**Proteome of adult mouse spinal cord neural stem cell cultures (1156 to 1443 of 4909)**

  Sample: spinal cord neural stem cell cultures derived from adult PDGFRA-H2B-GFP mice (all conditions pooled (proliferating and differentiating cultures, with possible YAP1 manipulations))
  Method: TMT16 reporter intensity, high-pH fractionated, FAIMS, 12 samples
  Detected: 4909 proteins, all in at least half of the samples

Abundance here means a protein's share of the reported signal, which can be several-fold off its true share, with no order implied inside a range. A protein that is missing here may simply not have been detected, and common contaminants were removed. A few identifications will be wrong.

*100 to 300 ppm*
Abcb7 (Iron-sulfur clusters transporter ABCB7, mitochondrial); Abi2 (Abl interactor 2); Acp1 (Low molecular weight phosphotyrosine protein phosphatase); Acsl3 (Fatty acid CoA ligase Acsl3); Actr1a (Alpha-centractin); Add1 (Alpha-adducin); Adsl (Adenylosuccinate lyase); Agfg1 (Arf-GAP domain and FG repeat-containing protein 1); Ago2 (Protein argonaute-2); Agps (Alkyldihydroxyacetonephosphate synthase, peroxisomal); Ahsa1 (Activator of 90 kDa heat shock protein ATPase homolog 1).
Aif1l (Allograft inflammatory factor 1-like); Aimp1 (Aminoacyl tRNA synthase complex-interacting multifunctional protein 1); Aldh1l2 (Mitochondrial 10-formyltetrahydrofolate dehydrogenase); Anp32e (Acidic leucine-rich nuclear phosphoprotein 32 family member E); Anxa2 (Annexin A2); Ap3m1 (AP-3 complex subunit mu-1); Aprt (Adenine phosphoribosyltransferase); Arhgap1 (Rho GTPase-activating protein 1); Arhgap5 (Rho GTPase-activating protein 5); Arhgef7 (Rho guanine nucleotide exchange factor 7); Arpc4 (Actin-related protein 2/3 complex subunit 4).
Arpc5 (Actin-related protein 2/3 complex subunit 5); Atp13a1 (Endoplasmic reticulum transmembrane helix translocase); Atp1b2 (Sodium/potassium-transporting ATPase subunit beta-2); Atp5me (ATP synthase F(0) complex subunit e, mitochondrial); Atp6v0d1 (V-type proton ATPase subunit d 1); Atp6v1h (V-type proton ATPase subunit H); Atxn2 (Ataxin-2); Atxn2l (Ataxin-2-like protein); Bag6 (Large proline-rich protein BAG6); Birc6 (Dual E2 ubiquitin-conjugating enzyme/E3 ubiquitin-protein ligase BIRC6); Bphl (Serine hydrolase BPHL).
Brd4 (Bromodomain-containing protein 4); C1qbp (Complement component 1 Q subcomponent-binding protein, mitochondrial); Camk2b (Calcium/calmodulin-dependent protein kinase type II subunit beta); Carm1 (Histone-arginine methyltransferase CARM1); Cask (Peripheral plasma membrane protein CASK); Cbr3 (Carbonyl reductase [NADPH] 3); Cbx1 (Chromobox protein homolog 1); Cdc16 (Cell division cycle protein 16 homolog); Cdc37 (Hsp90 co-chaperone Cdc37); Cers2 (Ceramide synthase 2); Cfdp1 (Craniofacial development protein 1).
Clasp1 (CLIP-associating protein 1); Clpx (ATP-dependent clpX-like chaperone, mitochondrial); Cltb (Clathrin light chain B); Cnbp (CCHC-type zinc finger nucleic acid binding protein); Cnpy2 (Protein canopy homolog 2); Cops5 (COP9 signalosome complex subunit 5); Cops6 (COP9 signalosome complex subunit 6); Cox6c (Cytochrome c oxidase subunit 6C); Cpsf2 (Cleavage and polyadenylation specificity factor subunit 2); Csnk2a1 (Casein kinase II subunit alpha); Cstf1 (Cleavage stimulation factor subunit 1).
Ctbp2 (C-terminal-binding protein 2); Ctcf (Transcriptional repressor CTCF); Ctps1 (CTP synthase 1); Ctr9 (RNA polymerase-associated protein CTR9 homolog); Ctsa (Lysosomal protective protein); Cul3 (Cullin-3); Cul5 (Cullin-5); Dbnl (Drebrin-like protein); Dclk2 (Serine/threonine-protein kinase DCLK2); Dcps (m7GpppX diphosphatase); Dctn2 (Dynactin subunit 2).
Dctn3 (Dynactin subunit 3); Dcx (Neuronal migration protein doublecortin); Ddx18 (ATP-dependent RNA helicase DDX18); Dhrs4 (Dehydrogenase/reductase SDR family member 4); Dhx30 (ATP-dependent RNA helicase DHX30); Dkc1 (H/ACA ribonucleoprotein complex subunit DKC1); Dnaja2 (DnaJ homolog subfamily A member 2); Dnajb11 (DnaJ homolog subfamily B member 11); Dnajc11 (DnaJ homolog subfamily C member 11); Dnajc9 (DnaJ homolog subfamily C member 9); Dock1 (Dedicator of cytokinesis protein 1).
Dpp6 (A-type potassium channel modulatory protein DPP6); Dpysl5 (Dihydropyrimidinase-related protein 5); Dut (Deoxyuridine 5'-triphosphate nucleotidohydrolase); Dync1i2 (Cytoplasmic dynein 1 intermediate chain 2); Dync1li1 (Cytoplasmic dynein 1 light intermediate chain 1); Edc4 (Enhancer of mRNA-decapping protein 4); Eif1ax/Eif1a (Eukaryotic translation initiation factor 1A, X-chromosomal); Eif3j1/Eif3j2 (Eukaryotic translation initiation factor 3 subunit J-A); Eif3m (Eukaryotic translation initiation factor 3 subunit M); Eif4h (Eukaryotic translation initiation factor 4H); Elac2 (Zinc phosphodiesterase ELAC protein 2).
Elp1 (Elongator complex protein 1); Epb41l2 (Band 4.1-like protein 2); Erc1 (ELKS/Rab6-interacting/CAST family member 1); Ermp1 (Endoplasmic reticulum metallopeptidase 1); Esd (S-formylglutathione hydrolase); Exosc10 (Exosome complex component 10); Faf2 (FAS-associated factor 2); Fbxo21 (F-box only protein 21); Fcho2 (F-BAR domain only protein 2); Fchsd2 (F-BAR and double SH3 domains protein 2); Fen1 (Flap endonuclease 1).
Fkbp1a (Peptidyl-prolyl cis-trans isomerase FKBP1A); Fkbp5 (Peptidyl-prolyl cis-trans isomerase FKBP5); Flot2 (Flotillin-2); Fundc2 (FUN14 domain-containing protein 2); Gabarapl2 (Gamma-aminobutyric acid receptor-associated protein-like 2); Gapvd1 (GTPase-activating protein and VPS9 domain-containing protein 1); Gatd3 (Glutamine amidotransferase-like class 1 domain-containing protein 3, mitochondrial); Gcdh (Glutaryl-CoA dehydrogenase, mitochondrial); Gfpt1 (Glutamine--fructose-6-phosphate aminotransferase [isomerizing] 1); Ggh (Gamma-glutamyl hydrolase); Ghitm (Growth hormone-inducible transmembrane protein).
Gldc (Glycine dehydrogenase (decarboxylating), mitochondrial); Glrx3 (Glutaredoxin-3); Gmfb (Glia maturation factor beta); Gmpr (GMP reductase 1); Gna11 (Guanine nucleotide-binding protein subunit alpha-11); Gna13 (Guanine nucleotide-binding protein subunit alpha-13); Gns (N-acetylglucosamine-6-sulfatase); Golgb1 (Golgin B1); Gsta4 (Glutathione S-transferase A4); Gstm5 (Glutathione S-transferase Mu 5); Hdgfl2 (Hepatoma-derived growth factor-related protein 2).
Hdhd2 (Haloacid dehalogenase-like hydrolase domain-containing protein 2); Heatr1 (HEAT repeat-containing protein 1); Hmga2 (High mobility group protein HMGI-C); Hnrnph2 (Heterogeneous nuclear ribonucleoprotein H2); Hnrnph3 (Heterogeneous nuclear ribonucleoprotein H3); Hsdl2 (Hydroxysteroid dehydrogenase-like protein 2); Hspa4l (Heat shock 70 kDa protein 4L); Iars2 (Isoleucine--tRNA ligase, mitochondrial); Idh3g (Isocitrate dehydrogenase [NAD] subunit gamma 1, mitochondrial); Ipo11 (Importin-11); Ist1 (IST1 homolog).
Itpa (Inosine triphosphate pyrophosphatase); Ivd (Isovaleryl-CoA dehydrogenase, mitochondrial); Kgd4 (Alpha-ketoglutarate dehydrogenase component 4); Lamp1 (Lysosome-associated membrane glycoprotein 1); Llgl1 (Lethal(2) giant larvae protein homolog 1); Lpcat1 (Lysophosphatidylcholine acyltransferase 1); Lxn (Latexin); Maged1 (Melanoma-associated antigen D1); Maged2 (Melanoma-associated antigen D1); Man2b2 (Epididymis-specific alpha-mannosidase); Map2k4 (Dual specificity mitogen-activated protein kinase kinase 4).
Mccc1 (Methylcrotonoyl-CoA carboxylase subunit alpha, mitochondrial); Mccc2 (Methylcrotonoyl-CoA carboxylase beta chain, mitochondrial); Mdn1 (Midasin); Mgst1 (Microsomal glutathione S-transferase 1); Mia3 (Transport and Golgi organization protein 1 homolog); Micos13 (MICOS complex subunit MIC13); Mmut (Methylmalonyl-CoA mutase, mitochondrial); Morc2a (ATPase MORC2A); Mrpl12 (Large ribosomal subunit protein bL12m); Mrpl37 (Large ribosomal subunit protein mL37); Mrps23 (Small ribosomal subunit protein mS23).
Mrto4 (mRNA turnover protein 4 homolog); Msh6 (DNA mismatch repair protein Msh6); Mydgf (Myeloid-derived growth factor); Myh14 (Myosin-14); Naa25 (N-alpha-acetyltransferase 25, NatB auxiliary subunit); Naca (Nascent polypeptide-associated complex subunit alpha, muscle-specific form); Nadk2 (NAD kinase 2, mitochondrial); Ndufa7 (NADH dehydrogenase [ubiquinone] 1 alpha subcomplex subunit 7); Ndufb10 (NADH dehydrogenase [ubiquinone] 1 beta subcomplex subunit 10); Nif3l1 (NIF3-like protein 1); Nit2 (Omega-amidase NIT2).
Nln (Neurolysin, mitochondrial); Nrxn1 (Neurexin-1); Nsdhl (Sterol-4-alpha-carboxylate 3-dehydrogenase, decarboxylating); Nsun2 (RNA cytosine C(5)-methyltransferase NSUN2); Nudt11/Nudt10 (Diphosphoinositol polyphosphate phosphohydrolase 3-beta); Nup214 (Nuclear pore complex protein Nup214); Nup37 (Nucleoporin Nup37); Nup85 (Nuclear pore complex protein Nup85); Nxf1 (Nuclear RNA export factor 1); Osbp (Oxysterol-binding protein 1); Osbpl8 (Oxysterol-binding protein-related protein 8).
Pabpc4 (Polyadenylate-binding protein); Pc (Pyruvate carboxylase, mitochondrial); Pccb (Propionyl-CoA carboxylase beta chain, mitochondrial); Pck2 (Phosphoenolpyruvate carboxykinase [GTP], mitochondrial); Pdcd11 (Protein RRP5 homolog); Pdcd5 (Programmed cell death protein 5); Pdcd6ip (Programmed cell death 6-interacting protein); Pds5a (Sister chromatid cohesion protein PDS5 homolog A); Pelp1 (Proline-, glutamic acid- and leucine-rich protein 1); Pfdn6 (Prefoldin subunit 6); Pgm2 (Phosphopentomutase).
Pin4 (Peptidyl-prolyl cis-trans isomerase NIMA-interacting 4); Pitrm1 (Presequence protease, mitochondrial); Plxnb1 (Plexin-B1); Poldip3 (Polymerase delta-interacting protein 3); Ppp1r8 (Nuclear inhibitor of protein phosphatase 1); Ppp2r5d (Serine/threonine-protein phosphatase 2A 56 kDa regulatory subunit); Ppwd1 (Peptidylprolyl isomerase domain and WD repeat-containing protein 1); Prkaca (cAMP-dependent protein kinase catalytic subunit alpha); Prkcb (Protein kinase C beta type); Prkcq (Protein kinase C theta type); Prpf3 (U4/U6 small nuclear ribonucleoprotein Prp3).
Psmb4 (Proteasome subunit beta type-4); Psmd4 (26S proteasome non-ATPase regulatory subunit 4); Ptpn23 (Tyrosine-protein phosphatase non-receptor type 23); Ptpra (Receptor-type tyrosine-protein phosphatase alpha); Rab18 (Ras-related protein Rab-18); Rab5c (Ras-related protein Rab-5C); Rabgap1 (Rab GTPase-activating protein 1); Rad23a (UV excision repair protein RAD23 homolog A); Rae1 (mRNA export factor); Ranbp1 (Ran-specific GTPase-activating protein); Rap1gds1 (Rap1 GTPase-GDP dissociation stimulator 1).
Rasa3 (Ras GTPase-activating protein 3); Rbbp9 (Serine hydrolase RBBP9); Rbm10 (RNA-binding protein 10); Rbm12 (RNA-binding protein 12); Rbm17 (Splicing factor 45); Rbm28 (RNA-binding protein 28); Rcc1 (Regulator of chromosome condensation); Rcn1 (Reticulocalbin-1); Rcn2 (Reticulocalbin-2); Rnh1 (Ribonuclease inhibitor); Rnmt (mRNA cap guanine-N(7) methyltransferase).
Rnpep (Aminopeptidase B); Rpl18a (Large ribosomal subunit protein eL20); Rpl22 (Large ribosomal subunit protein eL22); Rpl23 (Large ribosomal subunit protein uL14); Rprd1b (Regulation of nuclear pre-mRNA domain-containing protein 1B); Rufy3 (Protein RUFY3); Sar1b (Small COPII coat GTPase SAR1B); Sart1 (U4/U6.U5 tri-snRNP-associated protein 1); Scaf8 (SR-related and CTD-associated factor 8); Scpep1 (Retinoid-inducible serine carboxypeptidase); Sec23ip (SEC23-interacting protein).
Seh1l (Nucleoporin SEH1); Senp7 (Sentrin-specific protease 7); Septin3 (Neuronal-specific septin-3); Sh3gl1 (Endophilin-A2); Slc1a3 (Excitatory amino acid transporter 1); Smad4 (Mothers against decapentaplegic homolog 4); Smap (Small acidic protein); Smarce1 (SWI/SNF-related matrix-associated actin-dependent regulator of chromatin subfamily E member 1); Smpd2 (Sphingomyelin phosphodiesterase 2); Smu1 (WD40 repeat-containing protein SMU1); Snrnp40 (U5 small nuclear ribonucleoprotein 40 kDa protein).
Snx12 (Sorting nexin-12); Spag9 (C-Jun-amino-terminal kinase-interacting protein 4); Srpk2 (SRSF protein kinase 2); Srsf10 (Serine/arginine-rich splicing factor 10); Srsf5 (Serine/arginine-rich splicing factor 5); Stag2 (Cohesin subunit SA-2); Stam (Signal transducing adapter molecule 1); Sumo1 (Small ubiquitin-related modifier 1); Syne1 (Nesprin-1); Syne2 (Nesprin-2); Taok1 (Serine/threonine-protein kinase TAO1).
Tbca (Tubulin-specific chaperone A); Tbl1x (F-box-like/WD repeat-containing protein TBL1X); Tdrkh (Tudor and KH domain-containing protein); Thoc2 (THO complex subunit 2); Thyn1 (Thymocyte nuclear protein 1); Timm44 (Mitochondrial import inner membrane translocase subunit TIM44); Tm9sf4 (Transmembrane 9 superfamily member 4); Tmed2 (Transmembrane emp24 domain-containing protein 2); Tmod2 (Tropomodulin-2); Tnpo3 (Transportin-3); Tomm20 (Mitochondrial import receptor subunit TOM20 homolog).
Tomm40 (Mitochondrial import receptor subunit TOM40 homolog); Tst (Thiosulfate sulfurtransferase); Uba3 (NEDD8-activating enzyme E1 catalytic subunit); Ube2e1 (Ubiquitin-conjugating enzyme E2 E1); Ube2k (Ubiquitin-conjugating enzyme E2 K); Ubr5 (E3 ubiquitin-protein ligase UBR5); Ubxn4 (UBX domain-containing protein 4); Uqcrfs1 (Cytochrome b-c1 complex subunit Rieske, mitochondrial); Uso1 (General vesicular transport factor p115); Vamp3/Vamp2 (Vesicle-associated membrane protein 3); Vps25 (Vacuolar protein-sorting-associated protein 25).
Vps26a (Vacuolar protein sorting-associated protein 26A); Vps26b (Vacuolar protein sorting-associated protein 26B); Vps35l (VPS35 endosomal protein-sorting factor-like); Wbp2 (WW domain-binding protein 2); Wdr12 (Ribosome biogenesis protein WDR12); Xpo5 (Exportin-5); Ybx1 (Y-box-binding protein 1); Ythdf2 (YTH domain-containing family protein 2); Ythdf3 (YTH domain-containing family protein 3); Ywhah (14-3-3 protein eta); Znf22 (Zinc finger protein 22).
Znf354c (Zinc finger protein 354C); Znf462 (Zinc finger protein 462).